# Proteome of mock-treated human primary CD14+ blood monocytes after 48 h in culture [1-218 of 2836]

Monocytes were purified from the blood of healthy donors by positive selection for the surface marker CD14 and cultured for two days in low-serum medium. As a mock infection they received culture supernatant from uninfected Vero cells, the monkey kidney line used to grow Zika virus stocks. Whole-cell lysates were measured by label-free mass spectrometry.

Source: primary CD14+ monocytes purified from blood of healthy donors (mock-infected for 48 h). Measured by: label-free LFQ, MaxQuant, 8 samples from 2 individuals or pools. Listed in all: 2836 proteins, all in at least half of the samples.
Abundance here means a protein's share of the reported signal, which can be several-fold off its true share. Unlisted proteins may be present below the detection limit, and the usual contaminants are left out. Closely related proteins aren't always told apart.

| rank | gene | abundance (%) |
| --- | --- | --- |
| 1 | VIM | 2.7 |
| 2 | ACTG1/ACTB | 2.6 |
| 3 | GAPDH | 2.3 |
| 4 | H4C1 | 2.2 |
| 5 | PKM | 1.7 |
| 6 | LCP1 | 1.7 |
| 7 | EEF1A1/EEF1A1P5 | 1.7 |
| 8 | MPO | 1.4 |
| 9 | S100A8 | 1.3 |
| 10 | FTH1 | 1.3 |
| 11 | ENO1 | 1.3 |
| 12 | ANXA2/ANXA2P2 | 1.2 |
| 13 | ATP5F1B | 0.98 |
| 14 | SOD2 | 0.91 |
| 15 | ALDOA | 0.89 |
| 16 | PGK1 | 0.88 |
| 17 | TKT | 0.85 |
| 18 | ATP5F1A | 0.8 |
| 19 | P4HB | 0.77 |
| 20 | ANXA1 | 0.72 |
| 21 | MNDA | 0.71 |
| 22 | LYZ | 0.68 |
| 23 | ANXA5 | 0.66 |
| 24 | PDIA3 | 0.63 |
| 25 | ANXA6 | 0.61 |
| 26 | CORO1A | 0.59 |
| 27 | PFN1 | 0.58 |
| 28 | S100A9 | 0.58 |
| 29 | HSPD1 | 0.55 |
| 30 | SAMHD1 | 0.55 |
| 31 | HSPA5 | 0.54 |
| 32 | FTL | 0.52 |
| 33 | CFL1 | 0.51 |
| 34 | CALR | 0.46 |
| 35 | TPI1 | 0.45 |
| 36 | MSN | 0.44 |
| 37 | YWHAG | 0.43 |
| 38 | CAP1 | 0.43 |
| 39 | LMNB1 | 0.4 |
| 40 | HSPA8 | 0.39 |
| 41 | HSP90B1 | 0.38 |
| 42 | SERPINB1 | 0.37 |
| 43 | FLNA | 0.37 |
| 44 | EEF2 | 0.35 |
| 45 | HNRNPA2B1 | 0.35 |
| 46 | RPN1 | 0.35 |
| 47 | H2BC14/H2BC15/H2BC9/… | 0.33 |
| 48 | RPS27A/UBA52/UBB/… | 0.33 |
| 49 | CES1 | 0.32 |
| 50 | LDHA | 0.32 |
| 51 | GANAB | 0.32 |
| 52 | TALDO1 | 0.31 |
| 53 | NAMPT | 0.31 |
| 54 | GSTP1 | 0.31 |
| 55 | WDR1 | 0.3 |
| 56 | PGD | 0.3 |
| 57 | ARHGDIB | 0.3 |
| 58 | CAT | 0.29 |
| 59 | MYH9 | 0.28 |
| 60 | HNRNPK | 0.28 |
| 61 | MDH2 | 0.28 |
| 62 | GLUD1/GLUD2 | 0.28 |
| 63 | IDH2 | 0.27 |
| 64 | HNRNPA1/HNRNPA1L2 | 0.27 |
| 65 | HNRNPU | 0.26 |
| 66 | ITGB2 | 0.26 |
| 67 | FERMT3 | 0.26 |
| 68 | PPIA | 0.25 |
| 69 | LTA4H | 0.25 |
| 70 | PPIB | 0.24 |
| 71 | TYMP | 0.24 |
| 72 | HADHA | 0.24 |
| 73 | RPS3 | 0.24 |
| 74 | CLIC1 | 0.23 |
| 75 | RPN2 | 0.23 |
| 76 | H1-5 | 0.23 |
| 77 | MACROH2A1 | 0.23 |
| 78 | ARPC1B | 0.23 |
| 79 | ACTR3 | 0.23 |
| 80 | ATP6V1A | 0.22 |
| 81 | HSP90AB1 | 0.22 |
| 82 | ARPC2 | 0.22 |
| 83 | CLTC | 0.21 |
| 84 | PGAM1 | 0.21 |
| 85 | ALDH2 | 0.21 |
| 86 | CAPG | 0.21 |
| 87 | PRDX3 | 0.21 |
| 88 | LDHB | 0.2 |
| 89 | HADHB | 0.2 |
| 90 | CYBB | 0.19 |
| 91 | CTSB | 0.19 |
| 92 | RPS4X | 0.19 |
| 93 | HSPA9 | 0.19 |
| 94 | CTSD | 0.19 |
| 95 | CKAP4 | 0.19 |
| 96 | PTPN6 | 0.18 |
| 97 | PHB2 | 0.18 |
| 98 | GPI | 0.18 |
| 99 | SLC25A3 | 0.18 |
| 100 | HNRNPM | 0.18 |
| 101 | HSP90AA1 | 0.18 |
| 102 | ACTR2 | 0.18 |
| 103 | UQCRC2 | 0.18 |
| 104 | PRKDC | 0.18 |
| 105 | LMNA | 0.17 |
| 106 | GNAI2 | 0.17 |
| 107 | HNRNPC/HNRNPCL4/HNRNPCL1/… | 0.17 |
| 108 | XRCC5 | 0.17 |
| 109 | PDIA6 | 0.17 |
| 110 | YWHAZ | 0.16 |
| 111 | PHB1 | 0.16 |
| 112 | XRCC6 | 0.16 |
| 113 | RAN | 0.16 |
| 114 | RNH1 | 0.16 |
| 115 | PDIA4 | 0.16 |
| 116 | SQOR | 0.16 |
| 117 | TUFM | 0.16 |
| 118 | HSD17B4 | 0.16 |
| 119 | CS | 0.16 |
| 120 | UBA1 | 0.15 |
| 121 | CANX | 0.15 |
| 122 | PRDX1 | 0.15 |
| 123 | PLEC | 0.15 |
| 124 | WARS1 | 0.15 |
| 125 | MT-CO2 | 0.15 |
| 126 | TSPO | 0.14 |
| 127 | TLN1 | 0.14 |
| 128 | G6PD | 0.14 |
| 129 | STXBP2 | 0.14 |
| 130 | VDAC1 | 0.14 |
| 131 | ELANE | 0.14 |
| 132 | ACO2 | 0.14 |
| 133 | DPYSL2 | 0.14 |
| 134 | RAB7A | 0.13 |
| 135 | ACADVL | 0.13 |
| 136 | ATP6V1B2 | 0.13 |
| 137 | NCF2 | 0.13 |
| 138 | DYNC1H1 | 0.13 |
| 139 | HSPA1B/HSPA1A | 0.13 |
| 140 | UQCRC1 | 0.13 |
| 141 | SERPINB2 | 0.13 |
| 142 | GDI2 | 0.13 |
| 143 | EEF1G | 0.13 |
| 144 | LGALS1 | 0.13 |
| 145 | VDAC2 | 0.13 |
| 146 | TUBB | 0.13 |
| 147 | MYO1G | 0.13 |
| 148 | SYK | 0.13 |
| 149 | RPL4 | 0.12 |
| 150 | RPSA | 0.12 |
| 151 | CCT8 | 0.12 |
| 152 | DDOST | 0.12 |
| 153 | GPX1 | 0.12 |
| 154 | RPLP0/RPLP0P6 | 0.12 |
| 155 | HLA-DRA | 0.12 |
| 156 | PTBP1 | 0.12 |
| 157 | ACAA2 | 0.12 |
| 158 | EIF4A1 | 0.12 |
| 159 | RACK1 | 0.12 |
| 160 | ACTN4 | 0.12 |
| 161 | CCT7 | 0.12 |
| 162 | CD14 | 0.11 |
| 163 | IQGAP1 | 0.11 |
| 164 | RAC2 | 0.11 |
| 165 | RPL7A | 0.11 |
| 166 | YWHAB | 0.11 |
| 167 | PCBP1 | 0.11 |
| 168 | HNRNPL | 0.11 |
| 169 | BLVRB | 0.11 |
| 170 | YWHAE | 0.11 |
| 171 | CTSS | 0.11 |
| 172 | COTL1 | 0.11 |
| 173 | VCP | 0.11 |
| 174 | RPS9 | 0.11 |
| 175 | NAGK | 0.11 |
| 176 | HNRNPA3 | 0.11 |
| 177 | ATP5PB | 0.1 |
| 178 | CDC42 | 0.1 |
| 179 | CYBA | 0.1 |
| 180 | SUN2 | 0.1 |
| 181 | RPS2 | 0.1 |
| 182 | CCT3 | 0.099 |
| 183 | ECH1 | 0.099 |
| 184 | VDAC3 | 0.099 |
| 185 | ERO1A | 0.098 |
| 186 | CCT2 | 0.097 |
| 187 | RPL7 | 0.096 |
| 188 | ATP5PO | 0.095 |
| 189 | SDHA | 0.095 |
| 190 | ATP5F1C | 0.094 |
| 191 | FCN1 | 0.094 |
| 192 | RPL3 | 0.094 |
| 193 | GSTO1 | 0.094 |
| 194 | VPS35 | 0.093 |
| 195 | RPS3A | 0.093 |
| 196 | TCP1 | 0.092 |
| 197 | NONO | 0.091 |
| 198 | HEXB | 0.091 |
| 199 | RPS16 | 0.09 |
| 200 | ACSL1 | 0.089 |
| 201 | MYO1F | 0.089 |
| 202 | CAPZB | 0.089 |
| 203 | KPNB1 | 0.087 |
| 204 | ACAT1 | 0.087 |
| 205 | CTSG | 0.087 |
| 206 | ALOX5 | 0.086 |
| 207 | ACLY | 0.086 |
| 208 | ARPC4 | 0.086 |
| 209 | SLC25A5 | 0.085 |
| 210 | PDCD6IP | 0.085 |
| 211 | PRDX6 | 0.085 |
| 212 | PLBD1 | 0.084 |
| 213 | ETFA | 0.084 |
| 214 | ERP29 | 0.083 |
| 215 | RPL18A | 0.083 |
| 216 | ARHGAP1 | 0.083 |
| 217 | CCT6A | 0.083 |
| 218 | RPL11 | 0.083 |

Besides cytoskeletal and glycolytic proteins, the list carries typical myeloid markers: plastin-2, the calprotectin subunits S100A8 and S100A9, myeloperoxidase, lysozyme, MNDA and the antiviral restriction factor SAMHD1. Myeloperoxidase ranks high, which may partly reflect a few granulocytes carried over from the CD14 selection. The replicates are repeated samples from only two donors, so they do not capture donor-to-donor variation.